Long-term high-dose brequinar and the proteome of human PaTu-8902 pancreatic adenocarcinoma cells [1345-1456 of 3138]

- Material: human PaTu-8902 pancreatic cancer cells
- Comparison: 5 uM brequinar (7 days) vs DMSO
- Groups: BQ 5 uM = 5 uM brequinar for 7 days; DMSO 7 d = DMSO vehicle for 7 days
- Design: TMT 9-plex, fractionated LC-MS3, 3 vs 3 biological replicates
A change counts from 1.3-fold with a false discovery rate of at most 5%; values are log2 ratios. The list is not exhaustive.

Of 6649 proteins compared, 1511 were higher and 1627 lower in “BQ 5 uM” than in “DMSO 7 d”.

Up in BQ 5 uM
{"Gene name": "PFKFB3", "Protein name": "6-phosphofructo-2-kinase/fructose-2,6-bisphosphatase 3", "Log2 ratio": "+0.7", "Consistent replicates": "3/3"}
{"Gene name": "NAGA", "Protein name": "Alpha-N-acetylgalactosaminidase", "Log2 ratio": "+0.7", "Consistent replicates": "3/3"}
{"Gene name": "CTNNA1", "Protein name": "Catenin alpha-1", "Log2 ratio": "+0.7", "Consistent replicates": "3/3"}
{"Gene name": "GSS", "Protein name": "Glutathione synthetase", "Log2 ratio": "+0.7", "Consistent replicates": "3/3"}
{"Gene name": "RTF1", "Protein name": "RNA polymerase-associated protein RTF1 homolog", "Log2 ratio": "+0.7", "Consistent replicates": "3/3"}
{"Gene name": "DNAJC25", "Protein name": "DnaJ homolog subfamily C member 25", "Log2 ratio": "+0.7", "Consistent replicates": "3/3"}
{"Gene name": "GBA1", "Protein name": "Lysosomal acid glucosylceramidase", "Log2 ratio": "+0.7", "Consistent replicates": "3/3"}
{"Gene name": "EML2", "Protein name": "Echinoderm microtubule-associated protein-like 2", "Log2 ratio": "+0.7", "Consistent replicates": "3/3"}
{"Gene name": "DGKE", "Protein name": "Diacylglycerol kinase epsilon", "Log2 ratio": "+0.7", "Consistent replicates": "3/3"}
{"Gene name": "HPS5", "Protein name": "BLOC-2 complex member HPS5", "Log2 ratio": "+0.7", "Consistent replicates": "3/3"}
{"Gene name": "RIC1", "Protein name": "Guanine nucleotide exchange factor subunit RIC1", "Log2 ratio": "+0.7", "Consistent replicates": "3/3"}
{"Gene name": "PARG", "Protein name": "Poly(ADP-ribose) glycohydrolase", "Log2 ratio": "+0.7", "Consistent replicates": "3/3"}
{"Gene name": "SCAMP2", "Protein name": "Secretory carrier-associated membrane protein 2", "Log2 ratio": "+0.7", "Consistent replicates": "3/3"}
{"Gene name": "RFX5", "Protein name": "DNA-binding protein RFX5", "Log2 ratio": "+0.7", "Consistent replicates": "3/3"}
{"Gene name": "MARVELD3", "Protein name": "MARVEL domain-containing protein 3", "Log2 ratio": "+0.7", "Consistent replicates": "3/3"}
{"Gene name": "NCAPH2", "Protein name": "Condensin-2 complex subunit H2", "Log2 ratio": "+0.7", "Consistent replicates": "3/3"}
{"Gene name": "QRICH1", "Protein name": "Transcriptional regulator QRICH1", "Log2 ratio": "+0.7", "Consistent replicates": "3/3"}
{"Gene name": "AGTRAP", "Protein name": "Type-1 angiotensin II receptor-associated protein", "Log2 ratio": "+0.7", "Consistent replicates": "3/3"}
{"Gene name": "RNF25", "Protein name": "E3 ubiquitin-protein ligase RNF25", "Log2 ratio": "+0.7", "Consistent replicates": "3/3"}
{"Gene name": "KDF1", "Protein name": "Keratinocyte differentiation factor 1", "Log2 ratio": "+0.7", "Consistent replicates": "3/3"}
{"Gene name": "POMGNT2", "Protein name": "Protein O-linked-mannose beta-1,4-N-acetylglucosaminyltransferase 2", "Log2 ratio": "+0.7", "Consistent replicates": "3/3"}
{"Gene name": "UST", "Protein name": "Uronyl 2-sulfotransferase", "Log2 ratio": "+0.7", "Consistent replicates": "3/3"}
{"Gene name": "SLBP", "Protein name": "Histone RNA hairpin-binding protein", "Log2 ratio": "+0.7", "Consistent replicates": "3/3"}
{"Gene name": "ADAT2", "Protein name": "tRNA-specific adenosine deaminase 2", "Log2 ratio": "+0.7", "Consistent replicates": "3/3"}
{"Gene name": "DSE", "Protein name": "Dermatan-sulfate epimerase", "Log2 ratio": "+0.7", "Consistent replicates": "3/3"}
{"Gene name": "SCARB2", "Protein name": "Lysosome membrane protein 2", "Log2 ratio": "+0.7", "Consistent replicates": "3/3"}
{"Gene name": "DAGLB", "Protein name": "Diacylglycerol lipase-beta", "Log2 ratio": "+0.7", "Consistent replicates": "3/3"}
{"Gene name": "HIBADH", "Protein name": "3-hydroxyisobutyrate dehydrogenase, mitochondrial", "Log2 ratio": "+0.7", "Consistent replicates": "3/3"}
{"Gene name": "FMC1", "Protein name": "Protein FMC1 homolog", "Log2 ratio": "+0.7", "Consistent replicates": "3/3"}
{"Gene name": "GPATCH1", "Protein name": "G patch domain-containing protein 1", "Log2 ratio": "+0.7", "Consistent replicates": "3/3"}
{"Gene name": "HYCC1", "Protein name": "Hyccin", "Log2 ratio": "+0.7", "Consistent replicates": "3/3"}
{"Gene name": "ELF1", "Protein name": "ETS-related transcription factor Elf-1", "Log2 ratio": "+0.7", "Consistent replicates": "3/3"}
{"Gene name": "SSB", "Protein name": "Lupus La protein", "Log2 ratio": "+0.7", "Consistent replicates": "3/3"}
{"Gene name": "FLAD1", "Protein name": "FAD synthase", "Log2 ratio": "+0.7", "Consistent replicates": "3/3"}
{"Gene name": "RB1", "Protein name": "Retinoblastoma-associated protein", "Log2 ratio": "+0.7", "Consistent replicates": "3/3"}
{"Gene name": "OSBPL3", "Protein name": "Oxysterol-binding protein-related protein 3", "Log2 ratio": "+0.7", "Consistent replicates": "3/3"}
{"Gene name": "B3GAT3", "Protein name": "Galactosylgalactosylxylosylprotein 3-beta-glucuronosyltransferase 3", "Log2 ratio": "+0.7", "Consistent replicates": "3/3"}
{"Gene name": "TRIM21", "Protein name": "E3 ubiquitin-protein ligase TRIM21", "Log2 ratio": "+0.7", "Consistent replicates": "3/3"}
{"Gene name": "NAXD", "Protein name": "ATP-dependent (S)-NAD(P)H-hydrate dehydratase", "Log2 ratio": "+0.7", "Consistent replicates": "3/3"}
{"Gene name": "FBXL19", "Protein name": "F-box/LRR-repeat protein 19", "Log2 ratio": "+0.7", "Consistent replicates": "3/3"}
{"Gene name": "ECI2", "Protein name": "Enoyl-CoA delta isomerase 2", "Log2 ratio": "+0.7", "Consistent replicates": "3/3"}
{"Gene name": "PDK3", "Protein name": "[Pyruvate dehydrogenase (acetyl-transferring)] kinase isozyme 3, mitochondrial", "Log2 ratio": "+0.7", "Consistent replicates": "3/3"}
{"Gene name": "HMBS", "Protein name": "Porphobilinogen deaminase", "Log2 ratio": "+0.7", "Consistent replicates": "3/3"}
{"Gene name": "ZNF462", "Protein name": "Zinc finger protein 462", "Log2 ratio": "+0.7", "Consistent replicates": "3/3"}
{"Gene name": "PPP1R9B", "Protein name": "Neurabin-2", "Log2 ratio": "+0.7", "Consistent replicates": "3/3"}
{"Gene name": "LGALS3BP", "Protein name": "Galectin-3-binding protein", "Log2 ratio": "+0.7", "Consistent replicates": "3/3"}
{"Gene name": "LLGL1", "Protein name": "Lethal(2) giant larvae protein homolog 1", "Log2 ratio": "+0.7", "Consistent replicates": "3/3"}
{"Gene name": "PCK2", "Protein name": "Phosphoenolpyruvate carboxykinase [GTP], mitochondrial", "Log2 ratio": "+0.7", "Consistent replicates": "3/3"}
{"Gene name": "DCK", "Protein name": "Deoxycytidine kinase", "Log2 ratio": "+0.7", "Consistent replicates": "3/3"}
{"Gene name": "HADHB", "Protein name": "Trifunctional enzyme subunit beta, mitochondrial", "Log2 ratio": "+0.7", "Consistent replicates": "3/3"}
{"Gene name": "MYO1D", "Protein name": "Unconventional myosin-Id", "Log2 ratio": "+0.7", "Consistent replicates": "3/3"}
{"Gene name": "AKR7A2", "Protein name": "Aflatoxin B1 aldehyde reductase member 2", "Log2 ratio": "+0.7", "Consistent replicates": "3/3"}
{"Gene name": "SP100", "Protein name": "Nuclear autoantigen Sp-100", "Log2 ratio": "+0.7", "Consistent replicates": "3/3"}
{"Gene name": "DCP1B", "Protein name": "mRNA-decapping enzyme 1B", "Log2 ratio": "+0.7", "Consistent replicates": "3/3"}
{"Gene name": "SETD9", "Protein name": "SET domain-containing protein 9", "Log2 ratio": "+0.7", "Consistent replicates": "3/3"}
{"Gene name": "HSD17B10", "Protein name": "3-hydroxyacyl-CoA dehydrogenase type-2", "Log2 ratio": "+0.7", "Consistent replicates": "3/3"}

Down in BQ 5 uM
{"Gene": "PPID", "Protein": "Peptidyl-prolyl cis-trans isomerase D", "Log2 ratio": -0.8, "Consistent replicates": "3/3"}
{"Gene": "GAK", "Protein": "Cyclin-G-associated kinase", "Log2 ratio": -0.8, "Consistent replicates": "3/3"}
{"Gene": "PIR", "Protein": "Pirin", "Log2 ratio": -0.8, "Consistent replicates": "3/3"}
{"Gene": "SND1", "Protein": "Staphylococcal nuclease domain-containing protein 1", "Log2 ratio": -0.8, "Consistent replicates": "3/3"}
{"Gene": "AP3B1", "Protein": "AP-3 complex subunit beta-1", "Log2 ratio": -0.8, "Consistent replicates": "3/3"}
{"Gene": "ARV1", "Protein": "Protein ARV1", "Log2 ratio": -0.8, "Consistent replicates": "3/3"}
{"Gene": "SLC2A6", "Protein": "Solute carrier family 2, facilitated glucose transporter member 6", "Log2 ratio": -0.8, "Consistent replicates": "3/3"}
{"Gene": "TBC1D15", "Protein": "TBC1 domain family member 15", "Log2 ratio": -0.8, "Consistent replicates": "3/3"}
{"Gene": "MIF4GD", "Protein": "MIF4G domain-containing protein", "Log2 ratio": -0.8, "Consistent replicates": "3/3"}
{"Gene": "EXT1", "Protein": "Exostosin-1", "Log2 ratio": -0.8, "Consistent replicates": "3/3"}
{"Gene": "NDUFA9", "Protein": "NADH dehydrogenase [ubiquinone] 1 alpha subcomplex subunit 9, mitochondrial", "Log2 ratio": -0.8, "Consistent replicates": "3/3"}
{"Gene": "PTBP2", "Protein": "Polypyrimidine tract-binding protein 2", "Log2 ratio": -0.8, "Consistent replicates": "3/3"}
{"Gene": "TMEM248", "Protein": "Transmembrane protein 248", "Log2 ratio": -0.8, "Consistent replicates": "3/3"}
{"Gene": "SNX5", "Protein": "Sorting nexin-5", "Log2 ratio": -0.8, "Consistent replicates": "3/3"}
{"Gene": "TRIM32", "Protein": "E3 ubiquitin-protein ligase TRIM32", "Log2 ratio": -0.8, "Consistent replicates": "3/3"}
{"Gene": "SIPA1L1", "Protein": "Signal-induced proliferation-associated 1-like protein 1", "Log2 ratio": -0.8, "Consistent replicates": "3/3"}
{"Gene": "DYNC1LI2", "Protein": "Cytoplasmic dynein 1 light intermediate chain 2", "Log2 ratio": -0.8, "Consistent replicates": "3/3"}
{"Gene": "PYROXD1", "Protein": "Pyridine nucleotide-disulfide oxidoreductase domain-containing protein 1", "Log2 ratio": -0.8, "Consistent replicates": "3/3"}
{"Gene": "ASF1A", "Protein": "Histone chaperone ASF1A", "Log2 ratio": -0.8, "Consistent replicates": "3/3"}
{"Gene": "ZNF587", "Protein": "Zinc finger protein 587", "Log2 ratio": -0.8, "Consistent replicates": "3/3"}
{"Gene": "ELOVL5", "Protein": "Very long chain fatty acid elongase 5", "Log2 ratio": -0.8, "Consistent replicates": "3/3"}
{"Gene": "SPC25", "Protein": "Kinetochore protein Spc25", "Log2 ratio": -0.8, "Consistent replicates": "3/3"}
{"Gene": "RPL39", "Protein": "Large ribosomal subunit protein eL39", "Log2 ratio": -0.8, "Consistent replicates": "3/3"}
{"Gene": "POLR1C", "Protein": "DNA-directed RNA polymerases I and III subunit RPAC1", "Log2 ratio": -0.8, "Consistent replicates": "3/3"}
{"Gene": "TNFRSF12A", "Protein": "Tumor necrosis factor receptor superfamily member 12A", "Log2 ratio": -0.8, "Consistent replicates": "3/3"}
{"Gene": "NDRG3", "Protein": "Protein NDRG3", "Log2 ratio": -0.8, "Consistent replicates": "3/3"}
{"Gene": "GPN3", "Protein": "GPN-loop GTPase 3", "Log2 ratio": -0.8, "Consistent replicates": "3/3"}
{"Gene": "PAK4", "Protein": "Serine/threonine-protein kinase PAK 4", "Log2 ratio": -0.8, "Consistent replicates": "3/3"}
{"Gene": "SNX1", "Protein": "Sorting nexin-1", "Log2 ratio": -0.8, "Consistent replicates": "3/3"}
{"Gene": "ENSA", "Protein": "Alpha-endosulfine", "Log2 ratio": -0.8, "Consistent replicates": "3/3"}
{"Gene": "PIAS4", "Protein": "E3 SUMO-protein ligase PIAS4", "Log2 ratio": -0.8, "Consistent replicates": "3/3"}
{"Gene": "P2RY2", "Protein": "P2Y purinoceptor 2", "Log2 ratio": -0.8, "Consistent replicates": "3/3"}
{"Gene": "IGFBP4", "Protein": "Insulin-like growth factor-binding protein 4", "Log2 ratio": -0.8, "Consistent replicates": "3/3"}
{"Gene": "TUBGCP5", "Protein": "Gamma-tubulin complex component 5", "Log2 ratio": -0.8, "Consistent replicates": "3/3"}
{"Gene": "SEC11A", "Protein": "Signal peptidase complex catalytic subunit SEC11A", "Log2 ratio": -0.8, "Consistent replicates": "3/3"}
{"Gene": "FKBP8", "Protein": "Peptidyl-prolyl cis-trans isomerase FKBP8", "Log2 ratio": -0.8, "Consistent replicates": "3/3"}
{"Gene": "YBX1", "Protein": "Y-box-binding protein 1", "Log2 ratio": -0.8, "Consistent replicates": "3/3"}
{"Gene": "SMARCD1", "Protein": "SWI/SNF-related matrix-associated actin-dependent regulator of chromatin subfamily D member 1", "Log2 ratio": -0.7, "Consistent replicates": "3/3"}
{"Gene": "TSPAN9", "Protein": "Tetraspanin-9", "Log2 ratio": -0.7, "Consistent replicates": "3/3"}
{"Gene": "SPSB3", "Protein": "SPRY domain-containing SOCS box protein 3", "Log2 ratio": -0.7, "Consistent replicates": "3/3"}
{"Gene": "ZNF48", "Protein": "Zinc finger protein 48", "Log2 ratio": -0.7, "Consistent replicates": "3/3"}
{"Gene": "SRPK1", "Protein": "SRSF protein kinase 1", "Log2 ratio": -0.7, "Consistent replicates": "3/3"}
{"Gene": "HIKESHI", "Protein": "Protein Hikeshi", "Log2 ratio": -0.7, "Consistent replicates": "3/3"}
{"Gene": "HMG20B", "Protein": "SWI/SNF-related matrix-associated actin-dependent regulator of chromatin subfamily E member 1-related", "Log2 ratio": -0.7, "Consistent replicates": "3/3"}
{"Gene": "WNK1", "Protein": "Serine/threonine-protein kinase WNK1", "Log2 ratio": -0.7, "Consistent replicates": "3/3"}
{"Gene": "POLRMT", "Protein": "DNA-directed RNA polymerase, mitochondrial", "Log2 ratio": -0.7, "Consistent replicates": "3/3"}
{"Gene": "CHORDC1", "Protein": "Cysteine and histidine-rich domain-containing protein 1", "Log2 ratio": -0.7, "Consistent replicates": "3/3"}
{"Gene": "MTHFD1L", "Protein": "Monofunctional C1-tetrahydrofolate synthase, mitochondrial", "Log2 ratio": -0.7, "Consistent replicates": "3/3"}
{"Gene": "RECQL4", "Protein": "ATP-dependent DNA helicase Q4", "Log2 ratio": -0.7, "Consistent replicates": "3/3"}
{"Gene": "CST6", "Protein": "Cystatin-M", "Log2 ratio": -0.7, "Consistent replicates": "3/3"}
{"Gene": "CEP41", "Protein": "Centrosomal protein of 41 kDa", "Log2 ratio": -0.7, "Consistent replicates": "3/3"}
{"Gene": "CXADR", "Protein": "Coxsackievirus and adenovirus receptor", "Log2 ratio": -0.7, "Consistent replicates": "3/3"}
{"Gene": "HELZ", "Protein": "Probable helicase with zinc finger domain", "Log2 ratio": -0.7, "Consistent replicates": "3/3"}
{"Gene": "CHD9", "Protein": "Chromodomain-helicase-DNA-binding protein 9", "Log2 ratio": -0.7, "Consistent replicates": "3/3"}
{"Gene": "OGFRL1", "Protein": "Opioid growth factor receptor-like protein 1", "Log2 ratio": -0.7, "Consistent replicates": "3/3"}
{"Gene": "CCDC124", "Protein": "Coiled-coil domain-containing protein 124", "Log2 ratio": -0.7, "Consistent replicates": "3/3"}